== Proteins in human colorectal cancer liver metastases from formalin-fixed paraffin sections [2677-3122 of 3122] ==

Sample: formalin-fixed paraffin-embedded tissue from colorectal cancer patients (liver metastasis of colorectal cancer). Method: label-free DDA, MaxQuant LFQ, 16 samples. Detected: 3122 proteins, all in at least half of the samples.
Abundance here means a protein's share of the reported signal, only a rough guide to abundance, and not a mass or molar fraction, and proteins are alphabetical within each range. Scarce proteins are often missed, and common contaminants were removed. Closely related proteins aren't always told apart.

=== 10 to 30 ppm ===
AASDHPPT
ABCB7
ABCF3
ACACA
ACAD10
ACP2
ACSM5
ACTR10
ACTR1B
AGPAT5
ANK1
ANKRD22
APIP
APOL2
APOOL
AQR
ARFGEF2
ARHGAP18
ARHGAP25
ARMC1
ARRDC1
ASCC3
ASNS
ATP5MJ
AVL9
BCL2L13
BPGM
BST1
BUD31
BYSL
C11orf68
CACNA2D1
CCDC6
CCDC90B
CD68
CDH13
CDK5
CDS2
CHLSN
CHP1
CLN6
COG3
COG4
COMMD2
COMMD9
COMTD1
COQ6
COQ7
COX15
CPSF2
CPSF3
CTSL
CYP4F3
DCK
DDI2
DHCR24
DOCK2
DPP9
DRAP1
DTX3L
DYNLRB1/DYNLRB2
DYSF
EIF2B3
EIF2B5
ELAC2
ELMOD2
EMILIN2
ENDOD1
EPS15
FAM136A
FAM3C
FCSK
FECH
FOXK1
FTO
FUT3/FUT5
GADD45GIP1
GIMAP1
GLA
GLIPR2
GLRX5
GM2A
GNE
GOLIM4
GSDMD
GTPBP1
HECTD3
HMFT1766
HMGCS1
HSP90AB4P
HSPA14
HSPB6
HTRA2
INPP5D
INTS3
ISYNA1
ITIH3
LANCL2
LARP7
LSM1
LSM7
LY75
MACF1
MACROD1
MCAT
METTL1
MGMT
MLYCD
MMAB
MPG
MRPL14
MRPL22
MRPL49
MRPL55
MRPL58
MRPS25
MSH2
MSI2
MTOR
MTPAP
NAA25
NADSYN1
NBEAL2
ND1
ND2
NDUFA11
NECAP2
NELFB
NENF
NFKB2
NHLRC2
NIP7
NMI
NPEPL1
NQO2
NUB1
NUBP2
NUP107
NUP214
NUP98
NXF1
OGA
OLFML1
OPA3
P3H1
PADI2
PADI4
PAXX
PCK1
PDPR
PFKFB2
PGGT1B
PIN4
PIP4K2A
PIP4K2C
PLRG1
PLXDC2
PM20D2
PNO1
POLR2E
PPOX
PPP1R8
PPP2R5A
PPP4R3A
PROCR
PROM1
PRP4K
PRRC2C
PSMD10
PSPH
PTGR2
PTP4A2
PTRH2
PTRHD1
PUDP
PXMP2
RAB11FIP1
RAP2C
RASA1
RCN2
RDH10
RER1
RFTN1
RMDN1
RPA3
RPL7L1
RRM2
RRP9
RRS1
RYR3
SCAMP3
SCO1
SCRN2
SCYL1
SDF4
SDSL
SEC14L2
SERPINB8
SHC1
SKIC2
SKIC3
SLC25A15
SLC25A22
SLC27A3
SLC2A3/SLC2A14
SLC30A7
SLC44A1
SLC44A2
SLC67A1
SNRPB2
SNX27
SNX4
SPAG9
SPATS2L
SPCS3
STAT2
STEAP3
STX5
SULT1B1
SULT2B1
SUPV3L1
TACO1
TAOK3
TBCE
TBL3
TEP1
TEX10
THOC2
THOC3
THOC6
TIGAR
TIMM10
TMEM11
TMEM126A
TMEM70
TNFAIP8
TNPO2
TOMM34
TOMM7
TOR1A
TP53I3
TRA2A
TRIM21
TRIP12
TRMT61A
TSC22D4
UBA3
UBLCP1
UFSP2
UGT1A3
USP15
VAV2
VPS16
VPS33A
VPS33B
VPS35L
VPS45
WDR77
XPO4
YAP1
YBX3
YTHDF3
ZFR
ZW10

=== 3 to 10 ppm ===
AARS2
ADIRF
AMPD3
ANO6
APOO
ARAP1
ARHGAP4
ARHGAP45
ARHGEF10L
ARHGEF7
ARSA
ATL2
B4DS79 cDNA FLJ56828, highly similar to Adapter-relatedprotein complex 1 beta-1 subunit
B4GALT1
BAG3
BAZ1B
BCAT1
CBFB
CDC42BPB
COG5
COG8
COMMD4
COMMD5
COQ5
CPN2
CRLF3
CUL4B
CUTA
CYP4F11
DAB2
DBR1
DCUN1D1
DDX47
DDX60
DENND4C
DHRS11
DHX38
DKFZp686A03134
DLG1
DOP1B
EGFR
ELP3
ENPP4/ENPP7
EPS15L1
EXOC1
EXOC8
EXOSC2
FADD
FAM98C
FCGR3A
FHL3
FN3K
FOCAD
GBP2
GIPC2
GMPR2
GOLT1B
GSK3B
GSTM2
GTF3C4
GTPBP10
HGH1
HKDC1
HLA-DMB
HNRNPLL
IFIT5
IGF2BP3
IMP3
INTS1
IPO11
IRF6
ITPR2
KCMF1
KDM1A
KDM3B
KDSR
KPNA2
LAMC2
LIG3
LMOD1
LRATD2
MAP1LC3B/MAP1LC3B2
MAPKAPK2
MARS2
MGAT1
MINK1
MON2
MPC1
MROH1
MRPL10
MRPL50
MXRA5
MYD88
NADH4
NEDD8
NIFK
NOL6
NOP9
NPM3
NUBPL
NUDCD3
NUP43
NUP58
OPTN
OSBPL8
PARVG
PDK1
PGM2L1
PIK3R1
PLBD2
POGLUT1
POLD1
PPIC
PPIL3
PPP1R14B
PPP2R1B
PPP2R5C
PPP4R1
PRPH
PRPS2
PTGS1
PTPN12
PWP2
RAB1A
RBBP9
RBM12B
RBM17
RELCH
SAMD9
SASH3
SCFD2
SDCBP2
SDR39U1
SEC61G
SERPINE1
SETD3
SFXN2
SHFL
SIRT3
SLC39A11
SLFN5
SMAP2
SMARCC1
SNAPIN
SNX8
SORBS2
SPTLC1
STAG2
STX16
STX18
SURF1
TFCP2
TJP1
TOR4A
TRIP10
TRIR
TRPM4
TTC9C
TUBB4A
TUBGCP3
UAP1L1
UBE3C
UBXN4
USP24
VPS11
VPS18
VPS26B
VPS53
WDR36
WDR43
WLS
ZFPL1
ZZEF1

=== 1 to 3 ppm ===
AKAP8
APAF1
ASCC2
CNOT11
IKBKB
MZT2B/MZT2A
TELO2
TFR2
USP4